## SLC24A2 Solute carrier family 24 member 2, Macaca fascicularis [A0A7N9D7J2]

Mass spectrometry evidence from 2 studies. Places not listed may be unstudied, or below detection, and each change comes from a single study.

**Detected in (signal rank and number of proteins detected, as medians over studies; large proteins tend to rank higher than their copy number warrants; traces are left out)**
- cerebral cortex | no. 1500 of 5300 (1 study)
- spinal cord | no. 2900 of 5200 (1 study)

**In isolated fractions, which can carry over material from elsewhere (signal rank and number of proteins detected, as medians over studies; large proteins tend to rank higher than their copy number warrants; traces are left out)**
- cerebral cortex, synaptosomes | no. 2200 of 7900 (1 study)